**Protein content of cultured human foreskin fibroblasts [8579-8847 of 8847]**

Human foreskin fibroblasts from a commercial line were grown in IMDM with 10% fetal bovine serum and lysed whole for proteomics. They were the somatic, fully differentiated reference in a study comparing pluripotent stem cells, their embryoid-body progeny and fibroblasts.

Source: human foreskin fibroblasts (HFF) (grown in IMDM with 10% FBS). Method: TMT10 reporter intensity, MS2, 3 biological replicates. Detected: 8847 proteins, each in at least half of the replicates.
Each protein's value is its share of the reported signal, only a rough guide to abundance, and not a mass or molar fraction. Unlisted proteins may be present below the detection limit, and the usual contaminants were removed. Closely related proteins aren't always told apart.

  CDC25B	1.6 ppm
  TNFRSF19	1.6 ppm
  DALRD3	1.6 ppm
  SYTL2	1.6 ppm
  BARGIN	1.6 ppm
  HACD1	1.6 ppm
  MAL2	1.6 ppm
  PEX7	1.6 ppm
  AR	1.6 ppm
  DCHS1	1.6 ppm
  PPM1D	1.6 ppm
  MBTPS1	1.6 ppm
  CNTROB	1.6 ppm
  ZNF268	1.6 ppm
  GLI2	1.6 ppm
  CRISPLD2	1.6 ppm
  TTC8	1.6 ppm
  PCGF1	1.6 ppm
  ID4	1.6 ppm
  FGFR4	1.6 ppm
  ITPRIPL2	1.6 ppm
  ABHD17C	1.6 ppm
  NGFR	1.5 ppm
  SOCS2	1.5 ppm
  ATP2A1	1.5 ppm
  PDE6B	1.5 ppm
  ZNF48	1.5 ppm
  TRIM37	1.5 ppm
  HASPIN	1.5 ppm
  SEMA4A	1.5 ppm
  MAGI2	1.5 ppm
  NOMO1	1.5 ppm
  TATDN2	1.5 ppm
  CHST4	1.5 ppm
  PHLPP2	1.5 ppm
  DDX43	1.5 ppm
  CADPS2	1.5 ppm
  NEDD9	1.4 ppm
  ITPR1	1.4 ppm
  EPHA7	1.4 ppm
  MTRF1	1.4 ppm
  PMEL	1.4 ppm
  DTNB	1.4 ppm
  CHCHD7	1.4 ppm
  BNIP3L	1.4 ppm
  BMAL1	1.4 ppm
  PCGF2	1.4 ppm
  LPAR1	1.4 ppm
  SEMA6D	1.4 ppm
  TAF1A	1.4 ppm
  PDSS1	1.4 ppm
  HSCB	1.4 ppm
  PKNOX2	1.4 ppm
  FAM171A2	1.4 ppm
  ZDBF2	1.3 ppm
  DUSP16	1.3 ppm
  ETS1	1.3 ppm
  KMT5C	1.3 ppm
  TPST2	1.3 ppm
  CERS1	1.3 ppm
  IGLON5	1.3 ppm
  PPP1R12B	1.3 ppm
  C1orf226	1.3 ppm
  DAB1	1.3 ppm
  FZR1	1.3 ppm
  TICRR	1.3 ppm
  SREBF1	1.3 ppm
  RNF135	1.3 ppm
  NCAM2	1.3 ppm
  ARHGAP27	1.3 ppm
  PELI2	1.3 ppm
  MAP7D2	1.3 ppm
  MCM10	1.3 ppm
  SLC35B3	1.3 ppm
  CHRM2	1.3 ppm
  FAM20C/FAM20A	1.3 ppm
  MMP1	1.2 ppm
  HAPLN3	1.2 ppm
  KIF26B	1.2 ppm
  OTX2	1.2 ppm
  ZNF521	1.2 ppm
  PBLD	1.2 ppm
  TET3	1.2 ppm
  NRIP1	1.2 ppm
  CCDC85B	1.2 ppm
  CRISPLD1	1.2 ppm
  ZNF708	1.2 ppm
  ZNF783	1.1 ppm
  CAMK1G	1.1 ppm
  KLHDC3	1.1 ppm
  LIPE	1.1 ppm
  ZBTB24	1.1 ppm
  ATP7B	1.1 ppm
  PSMB9	1.1 ppm
  PIGN	1.1 ppm
  OTUB2	1.1 ppm
  TM2D3	1.1 ppm
  TGDS	1.1 ppm
  serine--tRNA ligase (M0R2C6)	1.1 ppm
  CREB3L4	1.1 ppm
  MRGPRX1	1.1 ppm
  STYX	1.1 ppm
  SUGCT	1.1 ppm
  PDE7A	1.1 ppm
  SRGAP3	1.1 ppm
  SHROOM4	1.1 ppm
  SH3GL2	1.1 ppm
  KLF3	1.1 ppm
  TOMM40L	1.1 ppm
  ATF6B	1.1 ppm
  CHMP4C	1.1 ppm
  SMAD1	1.1 ppm
  PHETA1	1.1 ppm
  ZHX1	1 ppm
  CYGB	1 ppm
  SLC25A17	1 ppm
  FAAH	1 ppm
  DHRS13	1 ppm
  APBA1	1 ppm
  KNDC1	1 ppm
  SGO1	1 ppm
  NUAK2	1 ppm
  TMEM164	1 ppm
  ARHGAP45	1 ppm
  TEK	1 ppm
  ANKS3	1 ppm
  MTERF1	0.99 ppm
  ZBED6	0.99 ppm
  KLHL26	0.98 ppm
  GAS1	0.98 ppm
  SYN2	0.98 ppm
  SHISA2	0.98 ppm
  FRS2	0.98 ppm
  TMEM134	0.97 ppm
  CTC1	0.97 ppm
  PHYKPL	0.96 ppm
  TAF13	0.95 ppm
  SULT1A1	0.94 ppm
  ZNF407	0.94 ppm
  ZSCAN26	0.94 ppm
  FGD5	0.94 ppm
  FBRSL1	0.93 ppm
  CDC14A	0.93 ppm
  JRKL	0.93 ppm
  SLC27A2	0.93 ppm
  ADCK5	0.92 ppm
  MED12L	0.92 ppm
  PLAAT3	0.92 ppm
  ARL4C	0.91 ppm
  MAPK6	0.91 ppm
  FBXO10	0.91 ppm
  CFAP97	0.91 ppm
  PLEKHA4	0.9 ppm
  RCSD1	0.89 ppm
  SBNO2	0.89 ppm
  GLCE	0.89 ppm
  TP53	0.88 ppm
  RNF115	0.88 ppm
  PTPN21	0.87 ppm
  ZNF775	0.86 ppm
  FBXO45	0.86 ppm
  STK32C	0.85 ppm
  GSTA4	0.85 ppm
  UBE2E2	0.85 ppm
  MAU2	0.85 ppm
  SLC37A4	0.84 ppm
  INO80D	0.83 ppm
  TK2	0.83 ppm
  PIAS3	0.82 ppm
  TMEM120B	0.82 ppm
  DEPDC1	0.82 ppm
  TECPR1	0.82 ppm
  SDK2	0.81 ppm
  ZMAT4	0.81 ppm
  IFT43	0.81 ppm
  TIMM17A	0.78 ppm
  FAM174A	0.78 ppm
  ADSS1	0.76 ppm
  CLTCL1	0.76 ppm
  ICAM1	0.74 ppm
  ZNF205	0.74 ppm
  PACC1	0.73 ppm
  HIF1A	0.73 ppm
  CCHCR1	0.73 ppm
  SLC8A2	0.72 ppm
  ZNF692	0.72 ppm
  S100A3	0.7 ppm
  ADCK1	0.7 ppm
  HELQ	0.7 ppm
  SSC5D	0.68 ppm
  RCAN3	0.68 ppm
  MAP3K11	0.68 ppm
  ETV3	0.66 ppm
  FZD3	0.66 ppm
  KMT5B	0.66 ppm
  DLG4	0.65 ppm
  C2CD2L	0.64 ppm
  ABCD4	0.63 ppm
  CDC25A	0.61 ppm
  FKBP11	0.6 ppm
  ZNF496	0.58 ppm
  PREX1	0.58 ppm
  GTF2A1	0.57 ppm
  NOL4L	0.57 ppm
  CUL9	0.56 ppm
  CA13	0.56 ppm
  CACNB1	0.55 ppm
  PCP4L1	0.54 ppm
  TNKS2	0.54 ppm
  SETD5	0.53 ppm
  GRK3	0.53 ppm
  KDM7A	0.53 ppm
  ATXN7	0.52 ppm
  ZMYND19	0.52 ppm
  ZBTB8OS	0.51 ppm
  FRZB	0.5 ppm
  CAMK4	0.49 ppm
  BAK1	0.48 ppm
  CTNND2	0.47 ppm
  ERN1	0.47 ppm
  ZNF302	0.47 ppm
  NRSN2	0.47 ppm
  PCDHGB7/PCDHGB2	0.47 ppm
  ABTB2	0.47 ppm
  IRS4	0.46 ppm
  CENPN	0.46 ppm
  ZMIZ2	0.45 ppm
  CSNK1G2	0.45 ppm
  TMEM132B	0.44 ppm
  PLEKHG4	0.41 ppm
  ZNF33A	0.41 ppm
  MLLT3	0.4 ppm
  FILIP1	0.4 ppm
  YIPF4	0.39 ppm
  MAP3K1	0.38 ppm
  CLCN6	0.38 ppm
  FAM110B	0.37 ppm
  ELK1	0.36 ppm
  TMCO6	0.35 ppm
  HECA	0.33 ppm
  CHRNA5	0.33 ppm
  GREB1	0.33 ppm
  LTBP4	0.32 ppm
  MYH7/MYH3	0.32 ppm
  MINDY1	0.31 ppm
  MRPL55	0.31 ppm
  CRLS1	0.3 ppm
  SWI5	0.3 ppm
  PER1	0.29 ppm
  DFFB	0.29 ppm
  SIX5	0.28 ppm
  VAV1	0.28 ppm
  ALPK3	0.27 ppm
  BEX4	0.26 ppm
  E4F1	0.25 ppm
  PPP1R14C	0.24 ppm
  DUSP9	0.24 ppm
  MANEAL	0.23 ppm
  WWOX	0.23 ppm
  FBH1	0.22 ppm
  TMEM184B	0.22 ppm
  ATP6V1B1	0.21 ppm
  EPC2	0.2 ppm
  RTL10	0.2 ppm
  TTC9	0.19 ppm
  TOB2	0.14 ppm
  SLC36A1	0.13 ppm
  SCAND1	0.094 ppm
  ADGRV1	0.081 ppm